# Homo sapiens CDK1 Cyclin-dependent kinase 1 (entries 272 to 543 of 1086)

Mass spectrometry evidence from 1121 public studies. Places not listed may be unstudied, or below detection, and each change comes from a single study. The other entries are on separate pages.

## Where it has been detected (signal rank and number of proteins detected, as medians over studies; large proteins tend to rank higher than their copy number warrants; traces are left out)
  MM6 cells — rank 910 of 5900 (1 study)
  SW480 cells — rank 950 of 6500 (9 studies, middle half 550 to 1100)
  Huh1 cells — rank 910 of 5900 (2 studies, 900 to 920)
  T cells — rank 730 of 3700 (5 studies, 370 to 940)
  LN-18 cells — rank 570 of 2300 (1 study)
  iPSC-derived neural stem cells (Homo sapiens with Dengue virus) — rank 460 of 1500 (1 study)
  podocytes — rank 620 of 2700 (2 studies, 560 to 690)
  A549-ACE2 cells — rank 910 of 5700 (3 studies, 580 to 1300)
  neural stem cell spheroids — rank 630 of 2600 (1 study)
  Hs 766T cells — rank 640 of 2700 (1 study)
  iPSC-derived myoblasts — rank 920 of 5700 (1 study)
  germinal vesicle oocytes — rank 950 of 6000 (1 study)
  HEL cells — rank 910 of 5500 (1 study)
  pancreatic cancer cells — rank 970 of 6300 (3 studies, 530 to 1600)
  A549-ACE2 cells (Homo sapiens with Severe acute respiratory syndrome-related coronavirus) — rank 930 of 5700 (1 study)
  NCI-H929 cells — rank 1100 of 8500 (1 study)
  KM12 cells — rank 910 of 5500 (2 studies, 880 to 940)
  RT-112 cells — rank 630 of 2600 (2 studies, 160 to 1100)
  gastric cancer cell lines — rank 1100 of 7500 (1 study)
  MCF7 cells — rank 820 of 4200 (34 studies, middle half 530 to 1100)
  A549-ACE2 cells (Homo sapiens with Severe acute respiratory syndrome coronavirus 2) — rank 950 of 5700 (3 studies, 610 to 1400)
  HFF-1 cells (Homo sapiens with Human betaherpesvirus 5) — rank 910 of 5100 (1 study)
  H4 neuroglioma cells — rank 750 of 3500 (1 study)
  BEAS-2B cells — rank 920 of 5100 (2 studies, 550 to 1300)
  NCI-H660 cells — rank 1200 of 9500 (1 study)
  HPDE cells — rank 640 of 2500 (1 study)
  Huh7 cells (Homo sapiens with SARS coronavirus) — rank 1000 of 6500 (1 study)
  temporal lobe — rank 790 of 3800 (1 study)
  H4 cells — rank 920 of 5100 (1 study)
  telencephalic organoids — rank 990 of 5900 (1 study)
  iPSC-derived neural stem cells — rank 500 of 1500 (1 study)
  MCF7 and T47D cells — rank 1100 of 7400 (1 study)
  MKL-1 cells (Homo sapiens with Merkel cell polyomavirus) — rank 810 of 3900 (1 study)
  HGEK-16 gingival keratinocytes (Homo sapiens with Aggregatibacter aphrophilus with Aggregatibacter actinomycetemcomitans) — rank 750 of 3300 (1 study)
  urothelial tumoroids — rank 800 of 3800 (1 study)
  MKN45 cells — rank 640 of 2400 (1 study)
  VM-Cub-1 cells — rank 640 of 2400 (1 study)
  cerebral organoids — rank 1000 of 6100 (6 studies, 800 to 3000)
  triple-negative breast cancer cells — rank 620 of 2300 (1 study)
  K029A cells — rank 1100 of 6600 (1 study)
  MFM223 and MDA-MB-231 cells — rank 1100 of 6900 (1 study)
  RC-K8 cells — rank 1200 of 7800 (1 study)
  LS174T cells — rank 900 of 4700 (2 studies, 700 to 1100)
  stem cell-derived cerebral organoids — rank 980 of 5600 (1 study)
  urothelial tumor cells — rank 800 of 3700 (1 study)
  OCI-AML2 cells — rank 960 of 5200 (2 studies, 880 to 1000)
  ascending colon — rank 630 of 2300 (1 study)
  SD-1 cells — rank 1000 of 5700 (1 study)
  CD4+ T cells — rank 970 of 5200 (4 studies, 860 to 1400)
  NCI-H2030 cells — rank 1000 of 5600 (2 studies, 980 to 1000)
  hCMEC/D3 cells — rank 1000 of 5500 (2 studies, 450 to 1500)
  RPE1 cells — rank 750 of 3000 (5 studies, 480 to 2800)
  H460 cells — rank 940 of 4800 (2 studies, 190 to 1700)
  osteoblasts — rank 1200 of 7100 (1 study)
  OE19 cells — rank 780 of 3200 (1 study)
  MO3.13 cells — rank 560 of 1700 (3 studies, 240 to 830)
  MKN cells — rank 650 of 2200 (1 study)
  head and neck squamous cell carcinoma tumor — rank 1300 of 9200 (1 study)
  SET-2 cells — rank 1100 of 5900 (1 study)
  OCI-AML3 cells — rank 910 of 4300 (3 studies, 700 to 1200)
  SupT1 cells — rank 660 of 2300 (1 study)
  HepAD38 cells — rank 910 of 4400 (1 study)
  A549 cells (Homo sapiens with Human adenovirus C serotype 5) — rank 1000 of 5600 (1 study)
  U937 cells — rank 1000 of 5400 (6 studies, 700 to 1600)
  JHOC-5 cells — rank 1200 of 6900 (2 studies, 840 to 1500)
  DKFZ-BT40 cells — rank 1000 of 5600 (1 study)
  induced regulatory T cells — rank 820 of 3500 (1 study)
  trophoblast stem cells — rank 930 of 4400 (1 study)
  SIG-M5 cells — rank 1100 of 5800 (1 study)
  KCNR cells — rank 1300 of 8700 (1 study)
  SW48 cells — rank 830 of 3400 (1 study)
  SK-N-SH cells (Homo sapiens with Severe acute respiratory syndrome coronavirus 2) — rank 980 of 4600 (1 study)
  HGEK-16 gingival keratinocytes (Homo sapiens with Aggregatibacter actinomycetemcomitans) — rank 830 of 3300 (1 study)
  HCT-15 cells — rank 1100 of 5900 (2 studies, 710 to 1500)
  HPAF-II cells — rank 750 of 2700 (3 studies, 630 to 810)
  RCC4 cells — rank 1200 of 6300 (1 study)
  AGS cells — rank 1100 of 5300 (3 studies, 1000 to 1100)
  AsPC-1 cells — rank 940 of 4000 (3 studies, 290 to 1000)
  SK-N-SH cells (Homo sapiens with West Nile virus) — rank 840 of 3200 (1 study)
  breast cell lines — rank 720 of 2300 (1 study)
  BT40 cells — rank 1000 of 4600 (1 study)
  HepG2 cells — rank 1200 of 6300 (18 studies, middle half 960 to 1800)
  Ewing sarcoma cells — rank 1300 of 7300 (1 study)
  colon organoids — rank 1100 of 5400 (2 studies, 760 to 1500)
  UT-7 cells — rank 1200 of 5900 (1 study)
  THP-1 macrophages — rank 1100 of 5500 (5 studies, 1000 to 3500)
  SUIT-2.028 cells — rank 640 of 1700 (1 study)
  KMS-34 cells — rank 1000 of 4700 (1 study)
  HGEK-16 gingival keratinocytes — rank 850 of 3100 (1 study)
  Calu-3 cells — rank 1300 of 7400 (2 studies, 1100 to 1500)
  LP-1 cells — rank 1400 of 8100 (1 study)
  1BR3-hTERT cells — rank 1300 of 7400 (1 study)
  jejunal enteroids — rank 1300 of 6700 (1 study)
  SW1463 cells — rank 1400 of 8600 (1 study)
  Caki-1 cells — rank 640 of 1700 (2 studies, 570 to 720)
  soleus muscle — rank 1200 of 5800 (1 study)
  SK-N-SH cells (Homo sapiens with Japanese encephalitis virus) — rank 890 of 3200 (1 study)
  embryoid bodies — rank 1300 of 7200 (1 study)
  SK-BR-3 cells — rank 1200 of 5600 (3 studies, 1000 to 2400)
  occipital cortex — rank 980 of 3800 (1 study)
  SK-HEP-1 cells — rank 960 of 3600 (1 study)
  HGEK-16 gingival keratinocytes (Homo sapiens with Aggregatibacter aphrophilus) — rank 910 of 3300 (1 study)
  HMy2.C1R cells — rank 1400 of 7700 (1 study)
  Hs 578T cells — rank 1200 of 5600 (2 studies, 600 to 1800)
  HaCaT cells — rank 910 of 3200 (8 studies, middle half 750 to 1400)
  teratoma — rank 940 of 3400 (1 study)
  pelvis — rank 1200 of 5400 (1 study)
  Huh7 xenograft tumor (Homo sapiens with Mus musculus) — rank 1100 of 4400 (1 study)
  SK-MEL-28 cells — rank 1400 of 7000 (2 studies, 1300 to 1400)
  HFFF-TERT fibroblasts (Homo sapiens with Vaccinia virus) — rank 1400 of 6900 (2 studies, 860 to 1900)
  H1975 cells — rank 900 of 3000 (1 study)
  HSMM-C3 cells — rank 1100 of 4100 (1 study)
  trophectoderm stem cells — rank 900 of 3000 (1 study)
  UMRC-2 cells — rank 810 of 2400 (1 study)
  Huh-7 Lunet cells — rank 860 of 2700 (1 study)
  WM239A cells — rank 1400 of 7200 (1 study)
  pelvis bone marrow — rank 1200 of 5500 (1 study)
  2102Ep cells — rank 950 of 3200 (1 study)
  GAMG cells — rank 1400 of 7000 (2 studies, 820 to 2000)
  PSN1 cells — rank 1600 of 8900 (1 study)
  WM-266-4 cells — rank 840 of 2500 (1 study)
  BJ-5ta cells — rank 1400 of 6400 (1 study)
  SK-N-SH cells — rank 990 of 3300 (1 study)
  cardiac organoids — rank 1400 of 6600 (1 study)
  DAOY cells — rank 1300 of 5900 (2 studies, 1000 to 1700)
  LNCaP-abl cells — rank 750 of 1900 (1 study)
  lymphoblastoid cells — rank 1000 of 3600 (2 studies, 720 to 1400)
  MDA-MB-435 cells — rank 780 of 2000 (1 study)
  SU.86.86 cells — rank 1600 of 7900 (1 study)
  OV231 cells — rank 1500 of 7200 (1 study)
  A-498 cells — rank 1500 of 7400 (1 study)
  brain microvascular endothelial cells — rank 1200 of 4900 (5 studies, 1100 to 2800)
  SeAx cells — rank 1000 of 3500 (1 study)
  HCC38 cells — rank 550 of 960 (1 study)
  cervical squamous cell carcinoma cells — rank 1400 of 6300 (1 study)
  renal proximal tubular epithelial cells (Homo sapiens with BK polyomavirus) — rank 1500 of 7500 (1 study)
  iPSC-derived skeletal muscle cells — rank 610 of 1200 (1 study)
  epidermis — rank 910 of 2600 (1 study)
  NCI-H838 cells — rank 1000 of 3100 (1 study)
  frontal lobe — rank 970 of 3000 (1 study)
  EBC-1 cells — rank 1300 of 5000 (2 studies, 1100 to 1500)
  rectal cancer — rank 1100 of 4000 (1 study)
  H292 cells — rank 740 of 1700 (1 study)
  ME-1 cells — rank 1400 of 5800 (1 study)
  3D intestinal model — rank 600 of 1100 (1 study)
  low-density neutrophils — rank 1000 of 3200 (1 study)
  low-grade serous ovarian carcinoma cell lines — rank 1400 of 5500 (1 study)
  HFFF-TERT fibroblasts — rank 1500 of 6900 (2 studies, 1000 to 2000)
  iPSC-derived midbrain progenitor cells — rank 1500 of 6700 (1 study)
  renal proximal tubular epithelial cells — rank 1600 of 7500 (1 study)
  SNU-475 cells — rank 600 of 1000 (1 study)
  induced neurons — rank 1500 of 6700 (4 studies, 1200 to 4800)
  CFPAC-1 cells — rank 890 of 2300 (1 study)
  glioblastoma cells — rank 1400 of 5400 (4 studies, 780 to 3100)
  luminal progenitor cells — rank 1400 of 5800 (1 study)
  iPSC-derived neuronal cells — rank 1700 of 7600 (1 study)
  iPSC-derived cardiomyocytes — rank 1500 of 6100 (6 studies, 530 to 3200)
  intrahepatic cholangiocarcinoma cell lines — rank 980 of 2700 (1 study)
  dermal microvascular endothelial cells — rank 1600 of 6700 (2 studies, 910 to 2200)
  colon goblet cells — rank 1600 of 6800 (1 study)
  HEK293T cells (Homo sapiens with Severe acute respiratory syndrome coronavirus 2) — rank 1400 of 5200 (1 study)
  MEG-01 cells — rank 1700 of 7300 (2 studies, 690 to 2600)
  KYSE-270 cells — rank 1800 of 8300 (1 study)
  OMM2.3 cells — rank 1100 of 3300 (1 study)
  bone marrow reticulocytes — rank 810 of 1700 (1 study)
  embryo — rank 680 of 1200 (1 study)
  umbilical vein endothelial cells — rank 1500 of 5600 (4 studies, 760 to 2100)
  dermal lymphatic endothelial cells — rank 1300 of 4600 (1 study)
  urothelial cells (Homo sapiens with BK polyomavirus) — rank 1700 of 7500 (1 study)
  liver sinusoidal endothelial cells — rank 1600 of 6800 (1 study)
  KGN cells — rank 1300 of 4100 (3 studies, 830 to 1300)
  SEM cells — rank 1800 of 8100 (1 study)
  glioblastoma stem cells — rank 1200 of 3400 (1 study)
  prostate tumor orthograft (Homo sapiens with Mus musculus) — rank 1100 of 3000 (1 study)
  H1944 cells — rank 1000 of 2700 (1 study)
  brain endothelial cells — rank 1900 of 8500 (1 study)
  oocytes — rank 890 of 1900 (1 study)
  SW1710 cells — rank 1000 of 2500 (1 study)
  fibroblasts (Homo sapiens with Murine respirovirus) — rank 1700 of 7300 (1 study)
  H226 cells — rank 1100 of 3100 (1 study)
  OKF6/TERT1 cells — rank 1300 of 4100 (1 study)
  CHME3 cells — rank 1300 of 3800 (1 study)
  colorectal cancer organoids — rank 1600 of 6200 (3 studies, 790 to 1700)
  CHLA-266 cells — rank 1100 of 2700 (1 study)
  parietal cortex — rank 1300 of 3700 (1 study)
  pancreatic ductal adenocarcinoma xenograft (Homo sapiens with Mus musculus) — rank 1100 of 2800 (1 study)
  urothelial cells — rank 1800 of 7500 (1 study)
  MCF10A cells — rank 1400 of 4500 (10 studies, middle half 930 to 1700)
  HUVEC — rank 1700 of 6300 (6 studies, 620 to 3000)
  NCM460 cells — rank 770 of 1300 (1 study)
  mammary xenograft tumor (Homo sapiens with Mus musculus) — rank 1900 of 8100 (1 study)
  MUTZ-3 cells — rank 1400 of 4200 (1 study)
  IMR-32 cells — rank 1200 of 3200 (1 study)
  SaOS-2 cells — rank 1600 of 5400 (2 studies, 770 to 2400)
  keratinocytes — rank 1400 of 4100 (4 studies, 530 to 2500)
  AML cells — rank 1700 of 5800 (4 studies, 1100 to 2900)
  skin fibroblasts — rank 1400 of 4400 (7 studies, 790 to 3400)
  mammary epithelial and breast cancer cell lines — rank 1400 of 4300 (1 study)
  TIG-3 cells — rank 1800 of 6700 (1 study)
  HFFF2 cells (Homo sapiens with Human betaherpesvirus 5) — rank 1800 of 6800 (1 study)
  liver metastasis — rank 1800 of 7000 (1 study)
  bone marrow mesenchymal stem cells — rank 1600 of 5500 (2 studies, 1100 to 2200)
  NUGC cells — rank 1000 of 2200 (1 study)
  cholangiocytes — rank 1900 of 7500 (1 study)
  U-87 MG cells — rank 1600 of 5200 (4 studies, 920 to 1800)
  meibomian gland carcinoma cells — rank 1400 of 3800 (1 study)
  microglia — rank 1900 of 7200 (1 study)
  nasal secretions — rank 830 of 1400 (1 study)
  lung — rank 1600 of 4700 (5 studies, 1400 to 5700)
  CD34+ bone marrow cells — rank 1500 of 4100 (1 study)
  differentiated neurons — rank 1300 of 3200 (1 study)
  HFF-1 cells — rank 1600 of 4700 (4 studies, 1000 to 2300)
  cancer-associated fibroblasts — rank 1900 of 6700 (2 studies, 1700 to 2100)
  bone marrow stromal stem cells — rank 1400 of 3700 (1 study)
  vertebra — rank 1800 of 5700 (1 study)
  pancreatic ductal adenocarcinoma cells — rank 880 of 1400 (1 study)
  RH36 cells — rank 1500 of 4300 (1 study)
  double-positive cells — rank 1800 of 5800 (1 study)
  stem cell-derived islets — rank 1600 of 4700 (1 study)
  NCH82 cells — rank 1200 of 2600 (1 study)
  dermal fibroblasts — rank 1700 of 5000 (7 studies, 910 to 4200)
  hepatic progenitor cells — rank 1400 of 3400 (1 study)
  hTERT-BJ-5ta fibroblasts — rank 1200 of 2300 (1 study)
  fibroblasts — rank 1800 of 5700 (6 studies, 980 to 2800)
  C-33 A cells — rank 890 of 1400 (1 study)
  HFFF-TERT fibroblasts (Homo sapiens with human cytomegalovirus) — rank 1800 of 5800 (1 study)
  endothelial cells — rank 1600 of 4300 (1 study)
  aortic endothelial cells — rank 1900 of 6100 (2 studies, 1500 to 2300)
  BPH1 cells — rank 960 of 1600 (1 study)
  UPMM3 cells — rank 1400 of 3200 (1 study)
  astrocytes (Homo sapiens with Severe acute respiratory syndrome coronavirus 2) — rank 1800 of 5600 (1 study)
  aortic smooth muscle cells — rank 1800 of 5300 (1 study)
  SCaBER cells — rank 1800 of 5400 (1 study)
  epithelial cells — rank 1300 of 2900 (1 study)
  breast — rank 1900 of 5900 (1 study)
  pluripotent stem cell-derived neurons — rank 1600 of 4100 (1 study)
  ovarian tumor — rank 2200 of 7300 (3 studies, 1000 to 4400)
  placenta barrier model — rank 2100 of 7000 (1 study)
  leukemic stem/progenitor cells — rank 2300 of 7800 (1 study)
  NUGC-4 cells — rank 1200 of 2300 (1 study)
  mobilized peripheral blood CD34+ cells — rank 2300 of 8300 (1 study)
  astrocytes — rank 1600 of 4000 (3 studies, 250 to 2500)
  BT12 cells — rank 1300 of 2400 (1 study)
  iPSC-derived neural cells — rank 2400 of 8300 (1 study)
  kidney organoids — rank 1600 of 3800 (2 studies, 1500 to 1800)
  breast tumor — rank 1600 of 3700 (4 studies, 300 to 1900)
  CuFi-5 cells — rank 1600 of 3700 (1 study)
  skull — rank 1700 of 4200 (2 studies, 1500 to 1900)
  esophagus — rank 1800 of 4600 (2 studies, 1700 to 1900)
  AMO-1 cells — rank 1700 of 3900 (2 studies, 750 to 2600)
  cortical neurons — rank 1300 of 2200 (1 study)
  prostate cancer organoids — rank 2300 of 7100 (1 study)
  enteroids — rank 2200 of 6300 (1 study)
  ARPE-19 cells — rank 2200 of 6600 (2 studies, 1800 to 2700)
  1411H cells — rank 1300 of 2100 (1 study)
  appendix — rank 1200 of 2000 (1 study)
  astrocytes (Homo sapiens with Human immunodeficiency virus 1 with Severe acute respiratory syndrome coronavirus 2) — rank 2100 of 5600 (1 study)
  UPMD2 cells — rank 1600 of 3200 (1 study)
  OCI cells — rank 1500 of 2900 (1 study)
  myotubes — rank 1600 of 3500 (2 studies, 590 to 2700)
  tumor — rank 2200 of 6200 (1 study)
  NCI-H292 cells — rank 1300 of 2000 (1 study)
  pancreatic duct-like organoids — rank 2000 of 5200 (2 studies, 1900 to 2200)
  RMG-1 cells — rank 1400 of 2500 (1 study)
  iPSC-derived cardioids — rank 1900 of 4600 (1 study)
  acute myeloid leukemia cells — rank 1900 of 4300 (1 study)
  foreskin fibroblasts — rank 2000 of 4900 (2 studies, 840 to 3200)
  metastatic pancreatic ductal adenocarcinoma tumor — rank 2400 of 7000 (1 study)
  pericytes (Homo sapiens with Severe acute respiratory syndrome coronavirus 2) — rank 2300 of 6500 (1 study)
  lung tumor — rank 2400 of 6600 (3 studies, 2300 to 2700)
  pericytes — rank 2400 of 6500 (1 study)
  melanoma — rank 2500 of 7300 (3 studies, 2200 to 3900)